== At1g62600 (Flavin-containing monooxygenase FMO GS-OX-like 4) in Arabidopsis thaliana ==

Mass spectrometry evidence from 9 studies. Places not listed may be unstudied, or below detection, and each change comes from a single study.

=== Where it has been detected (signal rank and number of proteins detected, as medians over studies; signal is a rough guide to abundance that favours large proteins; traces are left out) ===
root [rank 3300 of 7600 (3 studies, 2800 to 3400)]
seedling [rank 3400 of 6000 (4 studies, 2300 to 3900)]

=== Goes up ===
Arabidopsis thaliana Col-0 plants | carbon starvation vs control with carbon | 2.4-fold (n=4)
Arabidopsis thaliana Col-0 plants | nitrogen starvation vs control with nitrogen | 1.7-fold (n=4)
Arabidopsis thaliana plants | carbon starvation vs control with carbon, in atg5 knockout | 2.9-fold (n=4)
Arabidopsis thaliana plants | carbon starvation vs control with carbon, in atg7 knockout | 2.7-fold (n=4); this study has 2 more such comparisons

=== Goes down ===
leaves of mature rosette of Arabidopsis thaliana | ciaf1-1 mutant vs wild type Col-0 | 1.3-fold (n=2)